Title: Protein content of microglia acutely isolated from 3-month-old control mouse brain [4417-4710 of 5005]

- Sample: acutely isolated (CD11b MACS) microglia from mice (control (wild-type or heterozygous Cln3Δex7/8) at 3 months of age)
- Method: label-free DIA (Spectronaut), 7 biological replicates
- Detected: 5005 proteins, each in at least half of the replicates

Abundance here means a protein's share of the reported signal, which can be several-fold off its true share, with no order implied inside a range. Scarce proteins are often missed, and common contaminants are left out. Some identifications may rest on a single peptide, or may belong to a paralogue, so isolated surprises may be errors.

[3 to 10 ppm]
- Abcb8 (Mitochondrial potassium channel ATP-binding subunit)
- Acaca (Acetyl-CoA carboxylase 1)
- Acot11 (Acyl-coenzyme A thioesterase 11)
- Acsf3 (Malonate--CoA ligase ACSF3, mitochondrial)
- Acss2 (Acetyl-coenzyme A synthetase, cytoplasmic)
- Adam9 (Disintegrin and metalloproteinase domain-containing protein 9)
- Adar (Double-stranded RNA-specific adenosine deaminase)
- Adcy9 (Adenylate cyclase type 9)
- Afg1l (AFG1-like ATPase)
- Agap3 (Arf-GAP with GTPase, ANK repeat and PH domain-containing protein 3)
- Agpat2 (1-acyl-sn-glycerol-3-phosphate acyltransferase beta)
- Agpat5 (1-acyl-sn-glycerol-3-phosphate acyltransferase epsilon)
- Ahctf1 (Protein ELYS)
- Ak4 (Adenylate kinase 4, mitochondrial)
- Akr1c13 (Aldo-keto reductase family 1 member C13)
- Aldh1b1 (Aldehyde dehydrogenase X, mitochondrial)
- Alkbh3 (Alpha-ketoglutarate-dependent dioxygenase alkB homolog 3)
- Amacr (Alpha-methylacyl-CoA racemase)
- Ap1g2 (AP-1 complex subunit gamma-like 2)
- Ap3b2 (AP-3 complex subunit beta-2)
- Ap4e1 (AP-4 complex subunit epsilon-1)
- Ap5b1 (AP-5 complex subunit beta-1)
- Arhgef10l (Rho guanine nucleotide exchange factor 10-like protein)
- Arl15 (ADP-ribosylation factor-like protein 15)
- Arl4c (ADP-ribosylation factor-like protein 4C)
- Armt1 (Damage-control phosphatase ARMT1)
- Aspa (Aspartoacylase)
- Atp13a2 (Polyamine-transporting ATPase 13A2)
- B3gat3 (Galactosylgalactosylxylosylprotein 3-beta-glucuronosyltransferase 3)
- Bicd2 (Protein bicaudal D homolog 2)
- Bltp3b (Bridge-like lipid transfer protein family member 3B)
- Brap (BRCA1-associated protein)
- Brat1 (Integrator complex assembly factor BRAT1)
- Calhm2 (Calcium homeostasis modulator protein 2)
- Camkv (CaM kinase-like vesicle-associated protein)
- Camlg (Guided entry of tail-anchored proteins factor CAMLG)
- Cant1 (Soluble calcium-activated nucleotidase 1)
- Cap2 (Adenylyl cyclase-associated protein 2)
- Capn3 (Calpain-3)
- Casp9 (Caspase-9)
- Cc2d1a (Coiled-coil and C2 domain-containing protein 1A)
- Ccdc91 (Coiled-coil domain-containing protein 91)
- Ccnk (Cyclin-K)
- Cdk13 (Cyclin-dependent kinase 13)
- Cds1 (Phosphatidate cytidylyltransferase 1)
- Cfap36 (Cilia- and flagella-associated protein 36)
- Chuk (Inhibitor of nuclear factor kappa-B kinase subunit alpha)
- Cnot10 (CCR4-NOT transcription complex subunit 10)
- Cnot4 (CCR4-NOT transcription complex subunit 4)
- Cog1 (Conserved oligomeric Golgi complex subunit 1)
- Cog8 (Conserved oligomeric Golgi complex subunit 8)
- Cpd (Carboxypeptidase D)
- Ctdsp1 (Carboxy-terminal domain RNA polymerase II polypeptide A small phosphatase 1)
- Ctu1 (Cytoplasmic tRNA 2-thiolation protein 1)
- Cwc22 (Pre-mRNA-splicing factor CWC22 homolog)
- Cyld (Ubiquitin carboxyl-terminal hydrolase CYLD)
- Dcaf11 (DDB1- and CUL4-associated factor 11)
- Dck (Deoxycytidine kinase)
- Dcp2 (m7GpppN-mRNA hydrolase)
- Def6 (Differentially expressed in FDCP 6)
- Dennd5a (DENN domain-containing protein 5A)
- Dgkz (Diacylglycerol kinase zeta)
- Dhx30 (ATP-dependent RNA helicase DHX30)
- Dhx57 (Putative ATP-dependent RNA helicase DHX57)
- Dip2a (Disco-interacting protein 2 homolog A)
- Dmxl2 (DmX-like protein 2)
- Dnajb12 (DnaJ homolog subfamily B member 12)
- Dnajb4 (DnaJ homolog subfamily B member 4)
- Dnajc16 (DnaJ homolog subfamily C member 16)
- Dnajc9 (DnaJ homolog subfamily C member 9)
- Dnmt1 (DNA (cytosine-5)-methyltransferase 1)
- Dtnbp1 (Dysbindin)
- Dxo (Decapping and exoribonuclease protein)
- Ears2 (Nondiscriminating glutamyl-tRNA synthetase EARS2, mitochondrial)
- Ecsit (Evolutionarily conserved signaling intermediate in Toll pathway, mitochondrial)
- Emb (Embigin)
- Eml1 (Echinoderm microtubule-associated protein-like 1)
- Erg28 (Ergosterol biosynthetic protein 28 homolog)
- Ergic2 (Endoplasmic reticulum-Golgi intermediate compartment protein 2)
- Esam (Endothelial cell-selective adhesion molecule)
- Evi5 (Ecotropic viral integration site 5 protein)
- F8a1 (40-kDa huntingtin-associated protein)
- Fam20b (Glycosaminoglycan xylosylkinase)
- Fam210a (Protein FAM210A)
- Farp1 (FERM, ARHGEF and pleckstrin domain-containing protein 1)
- Fbxo3 (F-box only protein 3)
- Fer (Tyrosine-protein kinase Fer)
- Fn3k (Fructosamine-3-kinase)
- Fntb (Protein farnesyltransferase subunit beta)
- Fundc1 (FUN14 domain-containing protein 1)
- Fuom (Fucose mutarotase)
- Fut8 (Alpha-(1,6)-fucosyltransferase)
- Gcsh (Glycine cleavage system H protein, mitochondrial)
- Gdap1l1 (Ganglioside-induced differentiation-associated protein 1-like 1)
- Gemin5 (Gem-associated protein 5)
- Gipc1 (PDZ domain-containing protein GIPC1)
- Gnaz (Guanine nucleotide-binding protein G(z) subunit alpha)
- Golim4 (Golgi integral membrane protein 4)
- Gpalpp1 (GPALPP motifs-containing protein 1)
- Gpr107 (Protein GPR107)
- Gpr183 (G-protein coupled receptor 183)
- Grm3 (Metabotropic glutamate receptor 3)
- Gsap (Gamma-secretase-activating protein)
- Gstm2 (Glutathione S-transferase Mu 2)
- H2-Aa (H-2 class II histocompatibility antigen, A-B alpha chain)
- H2ac20/Hist2h2aa1 (Histone H2A type 2-C)
- Hacl1 (2-hydroxyacyl-CoA lyase 1)
- Hbs1l (HBS1-like protein)
- Hdac10 (Polyamine deacetylase HDAC10)
- Higd1a (HIG1 domain family member 1A, mitochondrial)
- Hmg20a (High mobility group protein 20A)
- Homer3 (Homer protein homolog 3)
- Hspa12b (Heat shock 70 kDa protein 12B)
- Hspb1 (Heat shock protein beta-1)
- Icmt (Protein-S-isoprenylcysteine O-methyltransferase)
- Ifih1 (Interferon-induced helicase C domain-containing protein 1)
- Igsf8 (Immunoglobulin superfamily member 8)
- Il18 (Interleukin-18)
- Il6st (Interleukin-6 receptor subunit beta)
- Impact (Protein IMPACT)
- Ints14 (Integrator complex subunit 14)
- Ipo8 (Importin-8)
- Itgax (Integrin alpha-X)
- Jup (Junction plakoglobin)
- Kcmf1 (E3 ubiquitin-protein ligase KCMF1)
- Khk (Ketohexokinase)
- Kiaa0513 (Uncharacterized protein KIAA0513)
- Lgi1 (Leucine-rich glioma-inactivated protein 1)
- Lrsam1 (E3 ubiquitin-protein ligase LRSAM1)
- Lsg1 (Large subunit GTPase 1 homolog)
- Madd (MAP kinase-activating death domain protein)
- Map4k2 (Mitogen-activated protein kinase kinase kinase kinase 2)
- Map4k5 (Mitogen-activated protein kinase kinase kinase kinase 5)
- Mblac1 (Metallo-beta-lactamase domain-containing protein 1)
- Mcm5 (DNA replication licensing factor MCM5)
- Mcm6 (DNA replication licensing factor MCM6)
- Me3 (NADP-dependent malic enzyme, mitochondrial)
- Med15 (Mediator of RNA polymerase II transcription subunit 15)
- Med28 (Mediator of RNA polymerase II transcription subunit 28)
- Mettl13 (eEF1A lysine and N-terminal methyltransferase)
- Mib1 (E3 ubiquitin-protein ligase MIB1)
- Minpp1 (Multiple inositol polyphosphate phosphatase 1)
- Mios (GATOR2 complex protein MIOS)
- Mlst8 (Target of rapamycin complex subunit LST8)
- Mov10 (Putative helicase MOV-10)
- Mrpl1 (Large ribosomal subunit protein uL1m)
- Mrpl14 (Large ribosomal subunit protein uL14m)
- Mrpl15 (Large ribosomal subunit protein uL15m)
- Mrpl20 (Large ribosomal subunit protein bL20m)
- Mrpl3 (Large ribosomal subunit protein uL3m)
- Mrpl32 (Large ribosomal subunit protein bL32m)
- Mrps11 (Small ribosomal subunit protein uS11m)
- Mrps24 (Small ribosomal subunit protein uS3m)
- Mrps25 (Small ribosomal subunit protein mS25)
- Mrps27 (Small ribosomal subunit protein mS27)
- Mrps30 (Large ribosomal subunit protein mL65)
- Mrps35 (Small ribosomal subunit protein mS35)
- Mtfp1 (Mitochondrial fission process protein 1)
- Mtm1 (Myotubularin)
- Mtmr12 (Myotubularin-related protein 12)
- Mtpap (Poly(A) RNA polymerase, mitochondrial)
- Mtres1 (Mitochondrial transcription rescue factor 1)
- Mvk (Mevalonate kinase)
- Nadk (NAD kinase)
- Nanp (N-acylneuraminate-9-phosphatase)
- Nat10 (RNA cytidine acetyltransferase)
- Nat9 (Alpha/beta-tubulin-N-acetyltransferase 9)
- Nebl (LIM zinc-binding domain-containing Nebulette)
- Nedd4l (E3 ubiquitin-protein ligase NEDD4-like)
- Nemp1 (Nuclear envelope integral membrane protein 1)
- Nipsnap3b (Protein NipSnap homolog 3B)
- Nkiras2 (NF-kappa-B inhibitor-interacting Ras-like protein 2)
- Nptx1 (Neuronal pentraxin-1)
- Nr2c2ap (Nuclear receptor 2C2-associated protein)
- Nsmaf (Protein FAN)
- Nsun6 (tRNA (cytosine(72)-C(5))-methyltransferase NSUN6)
- Nudt9 (ADP-ribose pyrophosphatase, mitochondrial)
- Ocrl (Inositol polyphosphate 5-phosphatase OCRL)
- Ogfrl1 (Opioid growth factor receptor-like protein 1)
- Omg (Oligodendrocyte-myelin glycoprotein)
- Otud7b (OTU domain-containing protein 7B)
- Pan3 (PAN2-PAN3 deadenylation complex subunit Pan3)
- Parva (Alpha-parvin)
- Pbrm1 (Protein polybromo-1)
- Pcyt2 (Ethanolamine-phosphate cytidylyltransferase)
- Pdp1 ([Pyruvate dehydrogenase [acetyl-transferring]]-phosphatase 1, mitochondrial)
- Phaf1 (Phagosome assembly factor 1)
- Phyhipl (Phytanoyl-CoA hydroxylase-interacting protein-like)
- Pikfyve (1-phosphatidylinositol 3-phosphate 5-kinase)
- Plpp1 (Phospholipid phosphatase 1)
- Plxna4 (Plexin-A4)
- Pml (Protein PML)
- Pnpla2 (Patatin-like phospholipase domain-containing protein 2)
- Pogz (Pogo transposable element with ZNF domain)
- Polr2j (DNA-directed RNA polymerase II subunit RPB11)
- Polr3f (DNA-directed RNA polymerase III subunit RPC6)
- Ppm1e (Protein phosphatase 1E)
- Prkcg (Protein kinase C gamma type)
- Psmg2 (Proteasome assembly chaperone 2)
- Ptpn12 (Tyrosine-protein phosphatase non-receptor type 12)
- Pum2 (Pumilio homolog 2)
- Q3U7U4 (Transmembrane protein C1orf162 homolog)
- Q5EBG8 (Uncharacterized protein C1orf50 homolog)
- Q8C708 (Transmembrane protein C16orf54 homolog)
- Rab3c (Ras-related protein Rab-3C)
- Rab4a (Ras-related protein Rab-4A)
- Ralbp1 (RalA-binding protein 1)
- Rap1gap2 (Rap1 GTPase-activating protein 2)
- Rars2 (Probable arginine--tRNA ligase, mitochondrial)
- Rcbtb2 (RCC1 and BTB domain-containing protein 2)
- Retreg1 (Reticulophagy regulator 1)
- Rfc2 (Replication factor C subunit 2)
- Rftn1 (Raftlin)
- Rgl2 (Ral guanine nucleotide dissociation stimulator-like 2)
- Ring1 (E3 ubiquitin-protein ligase RING1)
- Rnf220 (E3 ubiquitin-protein ligase Rnf220)
- Rnf31 (E3 ubiquitin-protein ligase RNF31)
- Rph3a (Rabphilin-3A)
- Rpl22l1 (Ribosomal protein eL22-like 1)
- Rsbn1 (Lysine-specific demethylase 9)
- Rufy2 (RUN and FYVE domain-containing protein 2)
- Rxrb (Retinoic acid receptor RXR-beta)
- Sgk3 (Serine/threonine-protein kinase Sgk3)
- Shc1 (SHC-transforming protein 1)
- Sipa1l2 (Signal-induced proliferation-associated 1-like protein 2)
- Slc25a15 (Mitochondrial ornithine transporter 1)
- Slc32a1 (Vesicular inhibitory amino acid transporter)
- Slc38a9 (Neutral amino acid transporter 9)
- Slc43a2 (Large neutral amino acids transporter small subunit 4)
- Slc6a17 (Sodium-dependent neutral amino acid transporter SLC6A17)
- Slc7a7 (Y+L amino acid transporter 1)
- Slfn5 (Schlafen family member 5)
- Smcr8 (Guanine nucleotide exchange protein SMCR8)
- Smg8 (Nonsense-mediated mRNA decay factor SMG8)
- Smpdl3b (Acid sphingomyelinase-like phosphodiesterase 3b)
- Snap47 (Synaptosomal-associated protein 47)
- Srpk2 (SRSF protein kinase 2)
- Stat2 (Signal transducer and activator of transcription 2)
- Stx18 (Syntaxin-18)
- Stx2 (Syntaxin-2)
- Surf2 (Surfeit locus protein 2)
- Sv2b (Synaptic vesicle glycoprotein 2B)
- Tab1 (TGF-beta-activated kinase 1 and MAP3K7-binding protein 1)
- Taf10 (Transcription initiation factor TFIID subunit 10)
- Taf8 (Transcription initiation factor TFIID subunit 8)
- Tango2 (Transport and Golgi organization 2 homolog)
- Tbc1d23 (TBC1 domain family member 23)
- Tbc1d4 (TBC1 domain family member 4)
- Tfeb (Transcription factor EB)
- Tgs1 (Trimethylguanosine synthase)
- Thnsl2 (Threonine synthase-like 2)
- Thumpd2 (U6 snRNA (guanine-N(2))-methyltransferase THUMPD2)
- Tia1 (Cytotoxic granule associated RNA binding protein TIA1)
- Tigar (Fructose-2,6-bisphosphatase TIGAR)
- Tmed3 (Transmembrane emp24 domain-containing protein 3)
- Tmem135 (Transmembrane protein 135)
- Tmem165 (Putative divalent cation/proton antiporter TMEM165)
- Tmem41b (Transmembrane protein 41B)
- Tmem50b (Transmembrane protein 50B)
- Tmf1 (TATA element modulatory factor)
- Tnr (Tenascin-R)
- Trabd (TraB domain-containing protein)
- Trafd1 (TRAF-type zinc finger domain-containing protein 1)
- Trank1 (TPR and ankyrin repeat-containing protein 1)
- Trmt1 (tRNA (guanine(26)-N(2))-dimethyltransferase)
- Trmt10c (tRNA methyltransferase 10 homolog C)
- Trmu (Mitochondrial tRNA-specific 2-thiouridylase 1)
- Tsc1 (Hamartin)
- Tsc2 (Tuberin)
- Ttc39b (Tetratricopeptide repeat protein 39B)
- Ttc5 (Tetratricopeptide repeat protein 5)
- Tut4 (Terminal uridylyltransferase 4)
- Ubac1 (Ubiquitin-associated domain-containing protein 1)
- Ube2o ((E3-independent) E2 ubiquitin-conjugating enzyme UBE2O)
- Ubl7 (Ubiquitin-like protein 7)
- Ubr1 (E3 ubiquitin-protein ligase UBR1)
- Uevld (Ubiquitin-conjugating enzyme E2 variant 3)
- Ulk3 (Serine/threonine-protein kinase ULK3)
- Usp12 (Ubiquitin carboxyl-terminal hydrolase 12)
- Virma (Protein virilizer homolog)
- Vps13a (Intermembrane lipid transfer protein VPS13A)
- Vps37a (Vacuolar protein sorting-associated protein 37A)
- Vti1a (Vesicle transport through interaction with t-SNAREs homolog 1A)
- Wars2 (Tryptophan--tRNA ligase, mitochondrial)
- Yipf6 (Protein YIPF6)
- Yju2 (Splicing factor YJU2)
- Zbp1 (Z-DNA-binding protein 1)
- Zfand3 (AN1-type zinc finger protein 3)
- Znf24 (Zinc finger protein 24)
- Znf691 (Zinc finger protein 691)
- Znf740 (Zinc finger protein 740)
- Zw10 (Centromere/kinetochore protein zw10 homolog)
- Zyg11b (Protein zyg-11 homolog B)
- Zzef1 (Zinc finger ZZ-type and EF-hand domain-containing protein 1)